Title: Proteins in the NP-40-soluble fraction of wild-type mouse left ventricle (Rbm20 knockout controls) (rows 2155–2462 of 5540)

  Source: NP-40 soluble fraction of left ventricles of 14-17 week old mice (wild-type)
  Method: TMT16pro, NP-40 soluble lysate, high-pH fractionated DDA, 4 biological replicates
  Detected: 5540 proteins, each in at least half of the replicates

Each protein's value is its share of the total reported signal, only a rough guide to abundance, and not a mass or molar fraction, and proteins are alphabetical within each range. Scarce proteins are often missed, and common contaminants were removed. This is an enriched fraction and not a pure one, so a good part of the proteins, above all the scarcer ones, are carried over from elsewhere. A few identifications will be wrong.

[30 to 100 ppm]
Aak1: known location: cell membrane and membrane; Abat: known location: mitochondrion; Abhd11: known location: mitochondrion; Acsl4: known location: mitochondrion and peroxisome; Ado; Adprs: known location: nucleus and cytoplasm; Akap9: known location: Golgi and cytoplasm; Akr1a1: known location: cytoplasm and cytosol; Aldob: known location: cytoplasm and cytosol; Alyref: known location: nucleus and cytoplasm; Anpep: known location: cell membrane; Ap3m1: known location: Golgi and cytoplasmic vesicle membrane; Apex1: known location: nucleus and nucleolus; Arfgef2: known location: cytoplasm and membrane; Arhgap5: known location: cytoplasm and cell membrane; Armt1.
Atp8a1: known location: cytoplasmic vesicle and secretory vesicle; Atrx: known location: nucleus and chromosome; Bag3: known location: nucleus and cytoplasm; Bclaf1: known location: cytoplasm and nucleus; Bnip1: known location: endoplasmic reticulum and mitochondrion; Brcc3: known location: nucleus and cytoplasm; Brd3: known location: nucleus and chromosome; Bri3bp: known location: mitochondrion; C8a: known location: secreted and target cell membrane; Cask: known location: nucleus and cytoplasm; Cbx3: known location: nucleus; Ccar1: known location: cytoplasm and perinuclear region; Ccdc47: known location: endoplasmic reticulum and rough endoplasmic reticulum membrane; Ccdc51: known location: mitochondrion; Ccs: known location: cytoplasm; Cd34: known location: membrane.
Cd63: known location: cell membrane and lysosome; Cdc5l: known location: nucleus and cytoplasm; Cdkn2aip: known location: nucleus and nucleoplasm; CEFIP: known location: cytoplasm and myofibril; Cep170: known location: cytoplasm and cytoskeleton; Cfhr4; Chmp3: known location: cytoplasm and cytosol; Clcc1: known location: endoplasmic reticulum; Cops7a: known location: cytoplasm and nucleus; Corin: known location: cell membrane and secreted; Cox20: known location: mitochondrion; Cox6b1: known location: mitochondrion; Cpn2: known location: secreted; Cpsf6: known location: nucleus and nucleoplasm; Csad; Csk: known location: cytoplasm and cell membrane.
Ctcf: known location: nucleus and nucleoplasm; Ctsf: known location: lysosome; Czib; D2hgdh: known location: mitochondrion; Dbi: known location: endoplasmic reticulum and Golgi; Dcaf11; Dcakd; Dcps: known location: cytoplasm and nucleus; Ddx46: known location: nucleus and cajal body; Dhrs7b: known location: endoplasmic reticulum; Dhx36: known location: nucleus and cytoplasm; Dis3l2: known location: cytoplasm and p-body; Dnajc10: known location: endoplasmic reticulum; Dnajc13; Dnajc21: known location: cytoplasm and nucleus; Dnmt1: known location: nucleus and cytoplasm.
Dsg2: known location: cell membrane and cell junction; Dtd1: known location: nucleus and cytoplasm; Echdc2: known location: mitochondrion; Eef2k; Egfr: known location: cell membrane and endoplasmic reticulum; Eif3f: known location: cytoplasm; Eif4a3: known location: nucleus and cytoplasm; Eif6: known location: cytoplasm and nucleus; Eloa: known location: nucleus; Elp1: known location: cytoplasm and nucleus; Emc1: known location: endoplasmic reticulum; Epha4: known location: cell membrane and cell projection; Eps15l1: known location: cell membrane and nucleus; Exoc2: known location: midbody and midbody ring; Exoc4: known location: midbody and midbody ring; Exoc8: known location: cytoplasm and perinuclear region.
F5: known location: secreted; Fam210a: known location: membrane and mitochondrion; Fbh1: known location: nucleus and chromosome; Fbxo30; Fdps: known location: cytoplasm; Fem1aa: known location: mitochondrion and cytoplasm; Flii: known location: nucleus and cytoplasm; Fmnl3: known location: cytoplasm and cell membrane; Fmo2: known location: microsome membrane and endoplasmic reticulum; Fv1; Gapvd1: known location: membrane and endosome; Gbf1: known location: Golgi and endoplasmic reticulum; Gcat: known location: mitochondrion and nucleus; Gfpt1; Git1: known location: cytoplasm and presynapse; Glrx5: known location: mitochondrion.
Gmds; Gnao1: known location: cell membrane and membrane; Gnb2: known location: cytoplasm and perinuclear region; Gnpda1: known location: cytoplasm; Golga5: known location: Golgi; Grk2: known location: cytoplasm and cell membrane; Gstm5: known location: cytoplasm; Gstp1: known location: cytoplasm and mitochondrion; Hdgfl3: known location: nucleus; Hectd4; Hexa: known location: lysosome; Hint1: known location: cytoplasm and nucleus; Hint2: known location: mitochondrion; Hint3: known location: cytoplasm and nucleus; Hip1r: known location: cytoplasm and perinuclear region; Hmgn5: known location: nucleus.
Homer1: known location: cytoplasm and postsynaptic density; Hprt1: known location: cytoplasm; Ifit3: known location: cytoplasm and mitochondrion; Ighv1-31; Ighv9-4; Igtp: known location: endoplasmic reticulum and cytoplasmic vesicle membrane; Il1rap: known location: cell membrane and secreted; Ipo4: known location: cytoplasm and nucleus; Isoc1; Itga6: known location: cell membrane; Itih3: known location: secreted; Itpkb; Jph1: known location: cell membrane and endoplasmic reticulum; Kifbp: known location: cytoplasm and cytoskeleton; Klc2: known location: cytoplasm and cytoskeleton; Kpna4: known location: cytoplasm and nucleus.
Kras: known location: cell membrane and endomembrane system; L3hypdh; Lactb: known location: mitochondrion; Lancl2: known location: nucleus and cytoplasm; Larp4: known location: cytoplasm and stress granule; Larp7: known location: nucleus and nucleoplasm; Lasp1: known location: cytoplasm and cell cortex; Lcmt1; Lcp1: known location: cytoplasm and cytoskeleton; Lgals1: known location: secreted and extracellular space; Lima1: known location: cytoplasm and cell junction; Limd1: known location: cytoplasm and nucleus; Lipt2: known location: mitochondrion; Lonp2: known location: peroxisome; Luzp1: known location: cytoplasm and cytoskeleton; Lyar: known location: nucleus and nucleolus.
Magi3: known location: cell membrane and cell junction; Man2c1: known location: cytoplasm; Manba: known location: lysosome; Masp2: known location: secreted; Mbl1: known location: secreted; Mettl7a1; Mia2: known location: endoplasmic reticulum; Mindy2; Mink1: known location: cytoplasm and postsynaptic density; Mios: known location: lysosome; Mndal: known location: nucleus; Mpc2: known location: mitochondrion; Mrm3: known location: mitochondrion; Mrpl16: known location: mitochondrion; Mrpl19: known location: mitochondrion; Mrpl21: known location: mitochondrion.
Mrpl27: known location: mitochondrion; Mrpl33: known location: mitochondrion; Mrpl40: known location: mitochondrion; Mrpl58: known location: mitochondrion; Mrps10: known location: mitochondrion; Msra: known location: mitochondrion and cytoplasm; Mtrf1: known location: mitochondrion; Ncoa5: known location: nucleus; Ndufa13: known location: mitochondrion and nucleus; Ndufa5: known location: mitochondrion; Ndufa8: known location: mitochondrion; Ndufb5: known location: mitochondrion; Ndufs6: known location: mitochondrion; Nedd1: known location: cytoplasm and cytoskeleton; Nek7: known location: nucleus and cytoplasm; Nf2: known location: cell membrane and cell projection.
Nos3: known location: membrane and caveola; Nr3c1: known location: cytoplasm and nucleus; Nucks1: known location: nucleus and chromosome; Nudt19: known location: peroxisome; Nudt2; Numb: known location: cell membrane and endosome membrane; Nup153: known location: nucleus and nuclear pore complex; Nup88: known location: nucleus and nuclear pore complex; Osbpl11: known location: late endosome membrane and Golgi; Osbpl8: known location: endoplasmic reticulum and nucleus; Osgep: known location: cytoplasm and nucleus; Pank1: known location: nucleus and nucleolus; Papss2; Parp12: known location: nucleus and Golgi; Parp4: known location: cytoplasm and nucleus; Pbrm1: known location: nucleus.
Pck2: known location: mitochondrion; Pcnp: known location: nucleus; Pcyox1: known location: lysosome; Pde12: known location: mitochondrion; Pde3a: known location: membrane and cytoplasm; Pdp2: known location: mitochondrion; Perm1: known location: cytoplasm and nucleus; Pex11b: known location: peroxisome; Pgam1; Pik3c3: known location: midbody and late endosome; Pip4k2c: known location: endoplasmic reticulum and cytoplasm; Plek; Plekha2: known location: cytoplasm and cell membrane; Plekhf1: known location: nucleus and cytoplasm; Plxdc2: known location: membrane; Pml: known location: nucleus and nucleoplasm.
Poglut2: known location: endoplasmic reticulum; Pon3: known location: secreted and extracellular space; Popdc1: known location: lateral cell membrane and cell junction; Ppat; Ppl: known location: cell junction and desmosome; Ppm1f; Ppox: known location: mitochondrion; Ppp1r21: known location: early endosome; Ppp1r3d; Preb: known location: endoplasmic reticulum and nucleus; Prkcsh: known location: endoplasmic reticulum; Prpf6: known location: nucleus and nucleoplasm; Prune2: known location: cytoplasm; Ptbp2: known location: nucleus; Ptcd1: known location: mitochondrion; Pter: known location: cytoplasm and cytosol.
Ptges3: known location: cytoplasm; Ptpmt1: known location: mitochondrion; Ptpn23: known location: nucleus and cytoplasm; Ptprm: known location: cell membrane; Pum1: known location: cytoplasm and p-body; Qsox1: known location: Golgi and secreted; Rab5a: known location: cell membrane and early endosome membrane; Rabggtb; Ralb: known location: cell membrane and midbody; Ranbp1; Ranbp3: known location: cytoplasm and nucleus; Rasa1; Rbm39: known location: nucleus; Rbp4: known location: secreted; Rhot1: known location: mitochondrion; Rhot2: known location: mitochondrion.
Rilpl1: known location: cytoplasm and cytosol; Rmdn3: known location: mitochondrion and cytoplasm; Rnf123: known location: cytoplasm; Rps12: known location: nucleus and nucleolus; Rpusd4: known location: mitochondrion and nucleus; Rrm1: known location: cytoplasm; Rsl1d1: known location: nucleus and nucleolus; Rxrg: known location: nucleus and cytoplasm; Safb: known location: nucleus; Sbf1: known location: cytoplasm and perinuclear region; Scrib: known location: cell membrane and cell junction; Sec13: known location: cytoplasmic vesicle and copii-coated vesicle membrane; Sec31b: known location: cytoplasm and cytoplasmic vesicle; Sema7a: known location: cell membrane; Serhl: known location: cytoplasm and perinuclear region; Serpina3n: known location: secreted.
Set: known location: cytoplasm and cytosol; Sf3a3: known location: nucleus; Sgcg: known location: cell membrane and sarcolemma; Sin3a: known location: nucleus and nucleolus; Skt: known location: cytoplasm and cytoskeleton; Slc2a4: known location: cell membrane and endomembrane system; Smap2: known location: cytoplasm; Smarca2: known location: nucleus; Smarca5: known location: nucleus and chromosome; Smarcd3: known location: nucleus; Smoc2: known location: secreted and extracellular space; Snf8: known location: cytoplasm and endosome membrane; Snrnp70: known location: nucleus and nucleoplasm; Sorbs3: known location: cell junction and focal adhesion; Spcs2: known location: endoplasmic reticulum; Srpk2: known location: cytoplasm and nucleus.
Stk38l: known location: cytoplasm and cytoskeleton; Stk39: known location: cytoplasm and nucleus; Strn: known location: cytoplasm and membrane; Tacc1: known location: cytoplasm and nucleus; Tagln2; Tanc1: known location: postsynaptic density; Tax1bp1: known location: cytoplasm and mitochondrion; Tbc1d17: known location: cytoplasmic vesicle and autophagosome; Them4: known location: cell membrane and cell projection; Timm21: known location: mitochondrion; Tmpo: known location: nucleus and chromosome; Tra2b: known location: nucleus; Trappc13; Trim3: known location: cytoplasm and early endosome; Triobp: known location: nucleus and cytoplasm; Trmt1l: known location: nucleus and nucleolus.
Tsg101: known location: cytoplasm and early endosome membrane; Tsnax: known location: cytoplasm and perinuclear region; Txn: known location: nucleus and cytoplasm; Ube2v1: known location: nucleus; Ugdh; Uqcrh: known location: mitochondrion; Urgcp: known location: cytoplasm and nucleus; Usp28: known location: nucleus and nucleoplasm; Vps16: known location: late endosome membrane and lysosome; Vps39: known location: cytoplasm and lysosome; Wasl: known location: cytoplasm and cytoskeleton; Wdr26: known location: cytoplasm and nucleus; Xab2: known location: nucleus; Xrcc6: known location: nucleus and chromosome; Xrn1: known location: cytoplasm; Xrn2: known location: nucleus and nucleolus.
Ybx1: known location: cytoplasm and nucleus; Ythdf3: known location: cytoplasm and cytosol; Zc3h7b; Znf330: known location: nucleus and nucleolus.